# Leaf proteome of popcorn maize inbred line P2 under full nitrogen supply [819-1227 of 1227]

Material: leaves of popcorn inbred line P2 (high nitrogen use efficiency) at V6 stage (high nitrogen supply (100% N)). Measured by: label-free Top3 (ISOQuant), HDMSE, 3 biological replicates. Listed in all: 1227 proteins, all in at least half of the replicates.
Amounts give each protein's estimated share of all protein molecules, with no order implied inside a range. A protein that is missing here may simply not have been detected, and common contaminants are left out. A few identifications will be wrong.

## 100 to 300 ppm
Gene	Protein id	Protein name
A0A804LI35	A0A804LI35	Cysteine-rich repeat secretory protein 55
A0A804LR56	A0A804LR56	Serine hydroxymethyltransferase
A0A804M241	A0A804M241	Succinate dehydrogenase assembly factor 4, mitochondrial
A0A804MZR1	A0A804MZR1	phosphoglycerate mutase (2,3-diphosphoglycerate-independent)
A0A804P2H5	A0A804P2H5	50S ribosomal protein L21
A0A804PS72	A0A804PS72	Cysteine-rich repeat secretory protein 55
A0A804QFQ9	A0A804QFQ9	4-alpha-glucanotransferase
A0A804R5C9	A0A804R5C9	Omp85 domain-containing protein
A0A804R918	A0A804R918	Pept_C1 domain-containing protein
atp4	Q6R9J5	ATP synthase protein MI25
C0PC84	C0PC84	Starch synthase, chloroplastic/amyloplastic
COMT	Q06509	Caffeic acid 3-O-methyltransferase
DVR	B6SZW0	Divinyl chlorophyllide a 8-vinyl-reductase, chloroplastic
FRK1	Q6XZ79	Fructokinase-1
GST1	P12653	Glutathione S-transferase 1
LOC100127013	B4G1P2	NADH dehydrogenase2
LOC100170238	A0A804UCT7	tryptophan synthase
LOC100174972	B5AK47	Dhurrinase-like B-glucosidase
LOC100191234	A0A804LQM2	diaminopimelate epimerase
LOC100191423	B6ST57	DNA photolyase
LOC100191463	B6T4R3	UTP--glucose-1-phosphate uridylyltransferase
LOC100191507	B4F917	WPP domain-containing protein
LOC100191638	B4F9K0	Late embryogenesis abundant protein group 2
LOC100191657	B4F9M9	Isocitrate dehydrogenase
LOC100191754	A0A1D6K836	Branched-chain-amino-acid aminotransferase
LOC100192485	A0A804P3H8	Fumarylacetoacetase
LOC100192556	B4FBT1	(+)-neomenthol dehydrogenase
LOC100192579	A0A804M974	6,7-dimethyl-8-ribityllumazine synthase
LOC100193148	A0A1D6KJW6	5'-methylthioadenosine/S-adenosylhomocysteine nucleosidase 2
LOC100193269	A0A804LIP7	40S ribosomal protein S7
LOC100193437	A0A804QPC7	Importin subunit alpha
LOC100193491	A0A804N4G2	Malate dehydrogenase
LOC100193519	A0A804NPM9	Enoyl-[acyl-carrier-protein] reductase [NADH] chloroplastic
LOC100193707	A0A804N8M1	AB hydrolase-1 domain-containing protein
LOC100193830	A0A804LW73	40S ribosomal protein S8
LOC100193860	A0A1D6H9K5	Mitochondrial import inner membrane translocase subunit Tim17/Tim22/Tim23 family protein
LOC100193989	A0A804NIP9	Glutaredoxin domain-containing protein
LOC100194006	A0A804UBX1	Acetyltransferase NSI
LOC100194044	B4FDT0	40S ribosomal protein S20
LOC100194286	A0A804UKB5	ATP-dependent Clp protease proteolytic subunit
LOC100216899	B4FKB3	50S ribosomal protein L31
LOC100217150	A0A1D6JIA9	K(+) efflux antiporter 2 chloroplastic
LOC100217166	A0A804QHI6	MPN domain-containing protein
LOC100217188	A0A804PYT1	Heat shock 70 kDa protein 14
LOC100217298	B4FMF7	Aldose 1-epimerase
LOC100272297	B4FCK8	Protein LOW PSII ACCUMULATION 1 chloroplastic
LOC100272300	B6U038	thioredoxin-dependent peroxiredoxin
LOC100272318	A0A804Q5M1	RNA-binding protein
LOC100272554	A0A804MF56	Protease Do-like 8, chloroplastic
LOC100272785	A0A1D6IBV1	FAD/NAD(P)-binding oxidoreductase family protein
LOC100272818	C4J5P0	Aspartyl protease AED1
LOC100272900	B4FRJ1	Malate dehydrogenase
LOC100273241	B4FAM1	Protein HHL1, chloroplastic
LOC100273392	A0A804QNP8	DLH domain-containing protein
LOC100273676	B4FWX5	dihydroxy-acid dehydratase
LOC100274056	C0PGN4	Obg-like ATPase 1
LOC100274186	B4FZG6	Haloacid dehalogenase-like hydrolase domain-containing protein
LOC100274554	A0A804LY71	Alpha-galactosidase
LOC100274559	B4FBJ7	26S protease regulatory subunit 6A homolog A
LOC100274592	A0A804QTB0	isocitrate dehydrogenase (NADP(+))
LOC100275367	A0A1D6HG23	TPR_REGION domain-containing protein
LOC100275401	A0A1D6I540	Eukaryotic initiation factor 4F subunit p150 isoform 1
LOC100276178	B6T671	DUF3082 domain-containing protein
LOC100276370	A0A804ML74	Uncharacterized protein
LOC100276627	B4FPA4	Non-specific lipid transfer protein-like 1
LOC100276862	B4FIV1	DUF1338 domain-containing protein
LOC100277419	K7VUU0	Protein DJ-1 homolog B
LOC100278535	A0A1D6GMB8	Membrane metalloprotease ARASP chloroplastic
LOC100279373	B4FUZ2	Dihydrolipoamide acetyltransferase component of pyruvate dehydrogenase complex
LOC100279846	A0A1D6MVN6	Glycosyltransferase
LOC100279917	B6TGG7	3-oxoacyl-[acyl-carrier-protein] synthase
LOC100279926	A0A1D6GWE1	Shepherd-like1
LOC100279948	A0A804LHA1	Beta-galactosidase
LOC100279992	A0A804UDX0	HATPase_c domain-containing protein
LOC100279996	K7TSU4	Beta-D-xylosidase 4
LOC100280147	B8A270	Protease Do-like 2 chloroplastic
LOC100280209	A0A1D6ND62	phenylalanine--tRNA ligase
LOC100280276	A0A804LEJ9	CN hydrolase domain-containing protein
LOC100280473	B6SGQ2	SAM domain family protein
LOC100280631	B4G1Q6	SERPIN domain-containing protein
LOC100280852	B6SNA1	Putative thioredoxin superfamily protein
LOC100281086	A0A804LX34	LOV domain-containing protein
LOC100281199	A0A804LCL8	PsbP domain-containing protein
LOC100282053	B6T2Y5	S-formylglutathione hydrolase
LOC100282171	A0A1D6PA00	50S ribosomal protein L6 chloroplastic
LOC100282220	B6T504	Proteasome subunit alpha type
LOC100282241	A0A1D6NNV9	Alpha/beta-Hydrolases superfamily protein
LOC100282376	B6T6S5	glucose-6-phosphate 1-epimerase
LOC100282424	C4JAX7	UDP-sulfoquinovose synthase chloroplastic
LOC100282489	A0A804UIB7	Pyr_redox_2 domain-containing protein
LOC100282567	B4FKD5	Eukaryotic translation initiation factor 6
LOC100282692	B6TAE7	Tropinone reductase
LOC100282728	A0A804P4U4	Aldo_ket_red domain-containing protein
LOC100282760	B6TB55	4-(cytidine 5'-diphospho)-2-C-methyl-D-erythritol kinase
LOC100282823	A0A804QSM4	GTP cyclohydrolase II
LOC100282849	A0A1D6GRB4	alanine transaminase
LOC100283064	A0A1D6E3W6	Acetylglutamate kinase
LOC100283088	B7ZZ56	Glycosyltransferase
LOC100283093	B6TEK2	GroES-like zinc-binding alcohol dehydrogenase family protein
LOC100283183	B6TFE4	Ribokinase
LOC100283288	A0A804QIX8	DHQ_synthase domain-containing protein
LOC100283376	B6THR9	3-isopropylmalate dehydrogenase
LOC100283475	B6TIP7	Peptidyl-prolyl cis-trans isomerase
LOC100283652	B6TKC8	Gibberellin receptor GID1L2
LOC100283742	A0A804PP02	Thioredoxin-disulfide reductase
LOC100283841	A0A804ULF4	Obg-like ATPase 1
LOC100283883	B4FJH1	RNA-binding (RRM/RBD/RNP motifs) family protein
LOC100283964	B6TNM0	[acyl-carrier-protein] S-malonyltransferase
LOC100284233	A0A804PGI5	AAA domain-containing protein
LOC100284607	A0A804LCC3	Dihydrodipicolinate reductase-like protein CRR1, chloroplastic
LOC100284791	A0A1D6N084	ABC-type transport system periplasmic component
LOC100284812	A0A804NT91	GrpE protein homolog
LOC100284950	A0A804M793	30S ribosomal protein S1, chloroplastic
LOC100285108	A0A804PVR0	HATPase_c domain-containing protein
LOC100285173	B6U1J2	50S ribosomal protein L11
LOC100285293	A0A1D6MIP4	1-aminocyclopropane-1-carboxylate oxidase
LOC100285374	A0A1D6GMN4	Heat shock 70 kDa protein
LOC100285573	B6U6U2	Hexose transporter
LOC100285831	B6UAC7	Cortical cell-delineating protein
LOC100381586	C0HH81	NAD(P)-binding Rossmann-fold superfamily protein
LOC100382232	A0A804Q2I3	Calreticulin
LOC100382493	A0A804MVE0	CCT-theta
LOC100382686	C0P9S6	Thioredoxin Y1 chloroplastic
LOC100382844	C0PB60	Gamma carbonic anhydrase 2 mitochondrial
LOC100383043	A0A1D6HQF7	Epimerase family protein SDR39U1 homolog chloroplastic
LOC100384654	C4IZ62	DEAD-box ATP-dependent RNA helicase 56
LOC103626952	A0A1D6H558	Chloroplast processing peptidase
LOC103627215	A0A096S9C5	Ribonuclease
LOC103630156	A0A1D6M0I9	Carboxypeptidase
LOC103630165	A0A804UBH4	ATP-grasp domain-containing protein
LOC103635086	A0A804UFY0	ATP citrate synthase
LOC103635431	A0A804QMD0	AAA domain-containing protein
LOC103635691	A0A1D6FQN8	Malic enzyme
LOC103635762	A0A804QQG4	Heat shock cognate 70 kDa protein
LOC103639686	A0A804R296	Ras-related protein RABE1c
LOC103641120	A0A804ULR4	Tyrosinase_Cu-bd domain-containing protein
LOC103643094	A0A804PUY8	AIG1-type G domain-containing protein
LOC103644237	A0A804M666	Mitochondrial Rho GTPase
LOC103646525	A0A1D6DQH1	Acetyl-coenzyme A synthetase
LOC103647355	A0A1D6ENT5	leucine--tRNA ligase
LOC103650610	A0A1D6MY43	Beta-glucosidase 17
LOC103654082	K7U4C2	Uncharacterized protein
LOC103654691	A0A1D6QNT3	3-hydroxybutyryl-CoA epimerase
LOC110566978	B4FAV5	Germin-like protein
LOC541781	Q9SWR9	Acetyltransferase component of pyruvate dehydrogenase complex
LOC541983	K7TH00	Polyamine oxidase1
LOC542072	Q941P2	Glucose-1-phosphate adenylyltransferase
LOC542319	A0A1D6EDQ6	acetyl-CoA carboxylase
LOC542334	C0PFA1	Adenylosuccinate synthetase, chloroplastic
LOC542360	A0A1D6K5D2	Nucleoredoxin1
LOC542393	A0A1D6I1V3	phosphoenolpyruvate carboxylase
LOC542554	C0P5U0	Protoporphyrinogen oxidase
LOC542588	A0A804Q2Y4	Nucleosome assembly protein 1
LOC542606	B4FIM3	Uroporphyrinogen decarboxylase
LOC542617	Q9ZQX9	40S ribosomal protein S27
LOC542698	C0P7Q1	Iso_dh domain-containing protein
LOC542737	A0A804UCH1	Glucose-1-phosphate adenylyltransferase
LOC542753	A0A804N7B9	SRP54 domain-containing protein
LOC542765	A0A1D6Q3U2	Ypt homolog3
LOC732808	A0A804PDW7	Luminal-binding protein 5
NNR1	A0A804NPP8	Nitrate reductase
opr5	A0A1D6E9W1	12-oxo-phytodienoic acid reductase5
p5cr	Q4TZJ2	Pyrroline-5-carboxylate reductase
PDI	P52588	Protein disulfide-isomerase
PIP1-3	Q9AQU5	Aquaporin PIP1-3/PIP1-4
Q9SE94	Q9SE94	Methylenetetrahydrofolate reductase (NADH) 1
TUBB7	Q41784	Tubulin beta-7 chain
ycf3	P27324	Photosystem I assembly protein Ycf3
ZEAMMB73_Zm00001d003457	C4J9R0	PLAT domain-containing protein 3
ZEAMMB73_Zm00001d022242	A0A1D6IKK1	PLASMODESMATA CALLOSE-BINDING PROTEIN 5
ZEAMMB73_Zm00001d036046	A0A1D6LKG8	Magnesium protoporphyrin IX methyltransferase chloroplastic
ZEAMMB73_Zm00001d049351	C0HJ53	3-hydroxyacyl-[acyl-carrier-protein] dehydratase
ZEAMMB73_Zm00001d054043	B4FWJ8	Binding protein homolog2

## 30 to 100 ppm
Gene name	Protein id	Protein name
A0A804M720	A0A804M720	Mevalonate kinase
A0A804ML65	A0A804ML65	Cytosol aminopeptidase
A0A804MR04	A0A804MR04	2Fe-2S ferredoxin-type domain-containing protein
A0A804MTM8	A0A804MTM8	Carboxypeptidase
A0A804NLI1	A0A804NLI1	6-phosphogluconate dehydrogenase, decarboxylating
A0A804NMP5	A0A804NMP5	fructose-bisphosphate aldolase
A0A804P7H7	A0A804P7H7	ribose-5-phosphate isomerase
A0A804PC17	A0A804PC17	Saposin B-type domain-containing protein
A0A804PIP4	A0A804PIP4	Guanosine nucleotide diphosphate dissociation inhibitor
A0A804PZM5	A0A804PZM5	Heat shock protein family A (Hsp70) member 13
A0A804Q6Z7	A0A804Q6Z7	Calreticulin
A0A804QVR8	A0A804QVR8	Clp R domain-containing protein
A0A804R6C0	A0A804R6C0	Complex1_30kDa domain-containing protein
A0A804UN22	A0A804UN22	60S ribosomal protein L12
A0A804UNF4	A0A804UNF4	Nudix hydrolase domain-containing protein
A0A804UNU3	A0A804UNU3	phosphoglucomutase (alpha-D-glucose-1,6-bisphosphate-dependent)
AMADH1A	A0A804NQX3	Aldedh domain-containing protein
aos2	A0A096PQR7	Cytochrome P450 CYP74A19
C0PM63	C0PM63	DUF1995 domain-containing protein
CAT1	P18122	Catalase isozyme 1
cl2-1	Q84TL7	Legumin-like protein
FDX2	O80429	Ferredoxin-2, chloroplastic
GATB	A0A804NZC5	Glutamyl-tRNA(Gln) amidotransferase subunit B, chloroplastic/mitochondrial
glucA	E1AFV5	Beta-1,3-glucanase
HIR3	Q9M582	Hypersensitive induced reaction3
IPP_1	A0A3L6EVG8	inorganic diphosphatase
LOC100191335	A0A1D6N8X5	Cytochrome b5 reductase
LOC100191375	A0A1D6N4Z9	Membrane-associated protein VIPP1 chloroplastic
LOC100191453	B4F8V5	NADH dehydrogenase [ubiquinone] iron-sulfur protein 1 mitochondrial
LOC100191488	K7TFH9	Prolyl endopeptidase
LOC100191704	B4F9V1	Ferredoxin
LOC100191806	B4FRJ3	Proteasome subunit beta
LOC100191875	C0HF58	Solanesyl-diphosphate synthase 3, chloroplastic
LOC100191894	A0A804RGI3	shikimate dehydrogenase (NADP(+))
LOC100191900	A0A804P437	Glyceraldehyde-3-phosphate dehydrogenase
LOC100191964	B4FAT6	Glycosyltransferase
LOC100192106	A0A804PZZ8	Patellin-3-like
LOC100192654	B4FAL8	Methanethiol oxidase
LOC100192757	A0A804R4D4	homogentisate 1,2-dioxygenase
LOC100192768	B4FNN8	Soluble epoxide hydrolase
LOC100192774	B6SZS2	30S ribosomal protein S4, chloroplastic
LOC100192785	A0A1D6ITY9	5-formyltetrahydrofolate cyclo-ligase1
LOC100193009	B4FDG7	RNA-binding (RRM/RBD/RNP motifs) family protein
LOC100193172	B4FE28	E2F transcription factor-like E2FE
LOC100193260	A0A804Q5A4	GTP-binding nuclear protein
LOC100193477	A0A804MU73	T-complex protein 1 subunit zeta
LOC100193614	B4FFP2	Glutamate dehydrogenase
LOC100193726	A0A1D6HV45	Coatomer subunit gamma
LOC100193777	B4F8Z3	Adenylosuccinate lyase
LOC100193890	C0P4P5	non-reducing end alpha-L-arabinofuranosidase
LOC100194026	B4FH57	Elongation factor Tu
LOC100194151	B4FHM1	Cytochrome c1 1 heme protein mitochondrial
LOC100216722	A0A804MIK3	Cysteine synthase
LOC100216991	A0A804R1M2	PALP domain-containing protein
LOC100217069	B4FL79	Nascent polypeptide-associated complex subunit alpha-like protein 3
LOC100217168	B4FLR0	GrpE protein homolog
LOC100272259	A0A804UC68	Chaperonin Cpn
LOC100272352	A0A1D6K641	3-oxo-Delta(45)-steroid 5-beta-reductase
LOC100272402	K7UDG5	proline--tRNA ligase
LOC100272428	C0PFI3	Sulfurtransferase
LOC100272441	A0A804NVG0	SET domain-containing protein
LOC100272625	B4FRJ7	Fumarylacetoacetate (FAA) hydrolase family
LOC100272809	A0A804NV14	AB hydrolase-1 domain-containing protein
LOC100272847	A0A804UGG0	At4g15545-like C-terminal domain-containing protein
LOC100272855	A0A804P4D4	T-complex protein 1 subunit eta
LOC100272947	A0A804M9M5	Uncharacterized protein
LOC100272979	A0A1D6EU26	3-dehydroquinate synthase chloroplastic
LOC100273202	A0A804QHI7	Carboxypeptidase
LOC100273206	B4FTK0	Early nodulin-like protein 9
LOC100273311	A0A804ND31	Aspartate aminotransferase
LOC100273404	A0A804M6X3	Actin
LOC100273441	A0A804Q0C1	arginine--tRNA ligase
LOC100273682	B4FWY6	Tyrosine--tRNA ligase
LOC100273769	A0A1D6P7V2	hydroxyisourate hydrolase
LOC100273952	A0A804Q1C9	Pept_C1 domain-containing protein
LOC100274064	A0A804U9E0	AAA domain-containing protein
LOC100274122	B4FYR9	Membrane metalloprotease ARASP chloroplastic
LOC100274222	A0A804R2U0	Ubiquitin receptor RAD23
LOC100274316	B4FQB3	M20_dimer domain-containing protein
LOC100274420	B4G0V9	Seed gene 3
LOC100274585	B4G233	Dirigent protein
LOC100275005	B6SMC4	Ycf3-interacting protein 1, chloroplastic
LOC100275174	A0A804PIG9	Citrate synthase
LOC100275494	A0A804LRN9	Sulfurtransferase
LOC100275611	A0A804N3D8	Protein LOW PSII ACCUMULATION 1, chloroplastic
LOC100279472	K7V1I3	E1 ubiquitin-activating enzyme
LOC100279549	B6T9P0	UDP-glucose 6-dehydrogenase
LOC100279982	A0A804MZX1	Shikimate O-hydroxycinnamoyltransferase
LOC100280148	A0A1D6NAC9	Glycosyl hydrolase family protein
LOC100280203	A0A804P3L6	Citrate synthase
LOC100280211	K7V8I9	UvrB/uvrC motif-containing protein
LOC100280365	A0A1D6MID5	glutamine--tRNA ligase
LOC100280498	K7UGR2	Putative TCP-1/cpn60 chaperonin family protein isoform 1
LOC100280714	B6SKS5	3-oxoacyl-[acyl-carrier-protein] synthase III chloroplastic
LOC100280970	B4F9X0	Alpha-galactosidase
LOC100281060	A0A1D6N617	Amidophosphoribosyltransferase
LOC100281213	A0A1D6L8D1	Pheophorbide a oxygenase
LOC100281491	A0A1D6GDI4	Carotene isomerase3
LOC100281689	B4FJV4	Putative carboxylesterase 15
LOC100281757	B6SYG2	Carboxypeptidase
LOC100281822	A0A1D6I7Z1	Chloroplastic quinone-oxidoreductase
LOC100282080	A0A1D6ICF2	UDP-glycosyltransferase 71B1
LOC100282090	B4FUN3	GST N-terminal domain-containing protein
LOC100282150	A0A804NLS3	Adenosylhomocysteinase
LOC100282189	B4FTP2	Thioredoxin-like protein CDSP32 chloroplastic
LOC100282281	B4FTK9	Alpha/beta-Hydrolases superfamily protein
LOC100282283	A0A1D6K4Z5	Putative acetyl-CoA acetyltransferase cytosolic 2
LOC100282341	A0A804NLJ5	Probable methylthioribulose-1-phosphate dehydratase
LOC100282411	C0HEE6	Peroxidase
LOC100282597	A0A804NYN9	non-reducing end alpha-L-arabinofuranosidase
LOC100282733	B4FRN6	Methionyl-tRNA formyltransferase
LOC100282864	B6SPL7	Copper chaperone
LOC100282981	A0A1D6H1J8	Glyceraldehyde-3-phosphate dehydrogenase
LOC100283015	A0A804RQW4	S-methyl-5-thioribose kinase
LOC100283111	B6TEP3	Mitochondrial import receptor subunit TOM40
LOC100283467	A0A804M535	Amino_oxidase domain-containing protein
LOC100283536	C0PDB6	HXXXD-type acyl-transferase family protein
LOC100283555	A0A1D6HSW9	proline--tRNA ligase
LOC100283595	A0A804QU15	Aldo_ket_red domain-containing protein
LOC100283609	A0A804LIH8	Rhodanese domain-containing protein
LOC100283666	B6T207	Cytochrome P450 71A26
LOC100283820	A0A1D6KVM4	Serine/threonine-protein phosphatase
LOC100283846	B4G1D2	CBS domain protein
LOC100283865	K7V8K5	Peroxidase
LOC100283906	A0A1D6HW78	ABC2 homolog 13
LOC100283966	A0A804P3S4	Kynurenine formamidase
LOC100283981	B4FN21	Proteasome subunit beta
LOC100283982	A0A804MEH5	peptide-methionine (S)-S-oxide reductase
LOC100284045	B4FMX6	Thioredoxin reductase
LOC100284250	A0A1D6EBE5	NDR1/HIN1-like 1
LOC100284272	A0A804PQM0	Enoyl reductase (ER) domain-containing protein
LOC100284575	A0A804NAJ7	chitinase
LOC100284589	A0A1D6E501	3-isopropylmalate dehydrogenase
LOC100284590	A0A804NA49	Patellin-3-like
LOC100284598	B6TVG1	Malic enzyme
LOC100284739	A0A804QPX6	fructose-bisphosphatase
LOC100284826	A0A804PKC2	Succinate--CoA ligase
LOC100284846	A0A804R1N6	Epimerase domain-containing protein
LOC100285201	A0A804UFI5	Aminotran_1_2 domain-containing protein
LOC100285209	A0A1D6KA64	LrgB-like family protein
LOC100285213	A0A804UGF5	Heat shock 70 kDa protein 14
LOC100285393	A0A1D6KV33	acylaminoacyl-peptidase
LOC100286022	A0A1D6LWI0	4-coumarate--CoA ligase
LOC100286141	B6T9S6	Retrotransposon protein SINE subclass
LOC100286153	A0A804M1R0	5-methyltetrahydropteroyltriglutamate--homocysteine S-methyltransferase
LOC100286294	A0A1D6LPF3	40S ribosomal protein S14
LOC100381818	A0A804QJZ5	Dihydrolipoyl dehydrogenase
LOC100382120	C0P4M0	Monodehydroascorbate reductase 1 peroxisomal
LOC100382178	A0A804UH55	UBP1-associated protein 2C
LOC100382637	C0P5E7	Leukotriene A-4 hydrolase-like protein
LOC100382753	A0A804NP34	Threonylcarbamoyl-AMP synthase
LOC100383422	A0A804QKF6	phosphoribosylamine--glycine ligase
LOC100383563	A0A804NSQ8	glycerophosphodiester phosphodiesterase
LOC100383778	A0A1D6KE02	Thaumatin-like protein
LOC100383931	A0A1D6N309	Dynamin-related protein 3A
LOC100384492	A0A804RE32	Tr-type G domain-containing protein
LOC100384731	A0A1D6F1V0	Amidase 1
LOC100422791	B6SVI7	Nascent polypeptide-associated complex subunit beta
LOC100501486	A0A804PAE3	Malic enzyme
LOC100501537	A0A804LHB7	imidazole glycerol-phosphate synthase
LOC100501636	A0A804LNK8	Haloacid dehalogenase-like hydrolase domain-containing protein Sgpp
LOC100502178	B6U666	Fructokinase-1
LOC100502334	C4JAI3	Cyclase family protein
LOC103626116	A0A1D6GN34	Putative plastid-lipid-associated protein 10 chloroplastic
LOC103626199	A0A1D6GQ46	Glycosyltransferase
LOC103627333	A0A804U8G0	Photosynthetic NDH subunit of lumenal location 2, chloroplastic
LOC103630457	A0A804LBV9	Enoyl reductase (ER) domain-containing protein
LOC103631716	A0A804LDL1	Rieske domain-containing protein
LOC103631970	A0A1D6HSR3	Putative carboxylesterase 15
LOC103633115	A0A804QBD0	PAP_fibrillin domain-containing protein
LOC103633334	A0A1D6IHP1	ARM repeat superfamily protein
LOC103634611	A0A804LJN9	phosphoglycerate mutase (2,3-diphosphoglycerate-independent)
LOC103634830	A0A804QKD5	Glutathione hydrolase
LOC103635138	A0A1D6FI91	H(+)-exporting diphosphatase
LOC103636567	A0A1D6K5Y7	Chaperone protein ClpB3 chloroplastic
LOC103638381	C0P848	Formate dehydrogenase, mitochondrial
LOC103639115	K7VI25	AAA-ATPase ASD mitochondrial
LOC103640907	K7TY03	Alanine--tRNA ligase
LOC103642042	A0A1D6JDW6	26S proteasome non-ATPase regulatory subunit 1 homolog
LOC103648437	A0A1D6E225	proline--tRNA ligase
LOC103649688	A0A1D6MK41	Alba DNA/RNA-binding protein
LOC103650860	A0A804N8U5	ABC transporter B family member 26, chloroplastic
LOC103652847	A0A1D6PRY2	Protein kinase superfamily protein
LOC105667212	B4FIE5	Nascent polypeptide-associated complex subunit beta
LOC107305678	A0A1D6IKH4	malate dehydrogenase
LOC109944018	A0A804MJ52	DUF6598 domain-containing protein
LOC123689090	A0A804QG64	Peroxidase
LOC542144	B6T484	Mitogen-activated protein kinase
LOC542221	A0A804Q2F8	assimilatory sulfite reductase (ferredoxin)
LOC542314	B7ZZM5	Cell wall invertase
LOC542386	A0A1D6HIF8	ADP/ATP translocase
LOC542502	A0A1D6PF61	Translocase of chloroplast
LOC542538	A0A804NKA7	serine--tRNA ligase
LOC542540	A0A1D6JSL7	inositol-3-phosphate synthase
LOC542627	A0A804NQN6	PHB domain-containing protein
LOC542656	A0A1D6QTB3	methenyltetrahydrofolate cyclohydrolase
LOC606443	A0A804LWM9	Aldedh domain-containing protein
pho1	A0A096R382	Alpha-1,4 glucan phosphorylase
rf2c	Q8S532	Aldehyde dehydrogenase3
RPP2A	P46252	Large ribosomal subunit protein P2A
rps8	P08530	Small ribosomal subunit protein uS8c
TMT	Q1PBH6	Gamma-tocopherol methyltransferase
WHY1	B2LXS7	Single-stranded DNA-binding protein WHY1, chloroplastic
ZEAMMB73_Zm00001d011100	K7V686	Eukaryotic translation initiation factor 3 subunit F
ZEAMMB73_Zm00001d013076	B4F9G0	60S ribosomal protein L4-1
ZEAMMB73_Zm00001d019635	A0A1D6HZE0	Actin-7
ZEAMMB73_Zm00001d022341	B4FQ98	NADH dehydrogenase [ubiquinone] flavoprotein 1, mitochondrial
ZEAMMB73_Zm00001d024493	K7TLJ6	valine--tRNA ligase
ZEAMMB73_Zm00001d026295	A0A1D6JE77	DUF869 domain containing family protein
ZEAMMB73_Zm00001d031429	A0A1D6KIN5	PfkB-like carbohydrate kinase family protein
ZEAMMB73_Zm00001d033596	C0PFF5	Proteasome subunit beta
ZEAMMB73_Zm00001d040084	A0A1D6MN18	Fructose-bisphosphate aldolase
ZEAMMB73_Zm00001d040163	A0A1D6MNJ0	1-deoxy-D-xylulose-5-phosphate reductoisomerase
ZEAMMB73_Zm00001d048065	K7VKH1	Tubulin alpha chain

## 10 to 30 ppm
Gene or accession	Protein id	Protein
A0A804LQR0	A0A804LQR0	Actin
A0A804PMF6	A0A804PMF6	Uncharacterized protein
A0A804QJ31	A0A804QJ31	Actin-related protein 8
A0A804RMW6	A0A804RMW6	ATP synthase subunit alpha
LOC100125657	A0A1D6HWJ3	Glucose-1-phosphate adenylyltransferase
LOC100193663	B4FFV3	Malate dehydrogenase
LOC100216803	B8A187	Putative quinone-oxidoreductase homolog chloroplastic
LOC100274227	B4FZN6	40S ribosomal protein S7
LOC100281695	A0A804PHH9	Enoyl-CoA hydratase/3-2-trans-enoyl-CoA isomerase/3-hydroxybutyryl-CoA epimerase
LOC100282236	A0A804NMD2	Gamma aminobutyrate transaminase 3, chloroplastic-like
LOC100383860	A0A1D6JJK6	Plasma membrane ATPase
LOC100501185	A0A804R2I0	Plasma membrane ATPase
LOC100502020	K7UY19	Fructose-bisphosphate aldolase
LOC103631462	A0A804LCX8	Plasma membrane ATPase
LOC103646212	A0A1D6E5Z5	Adenosine kinase
LOC103651028	A0A804NB58	Heat shock cognate 70 kDa protein
PIP2-2	Q9ATM8	Aquaporin PIP2-2
PS1	Q84VG9	Lycopene beta cyclase chloroplastic
TUBB1	P18025	Tubulin beta-1 chain
TUBB4	Q41782	Tubulin beta-4 chain

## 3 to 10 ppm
Gene	Accession	Protein name
LOC100284673	B6TWA5	Phenolic glucoside malonyltransferase 1
LOC103650330	A0A1D6MUQ1	Beta-glucosidase 17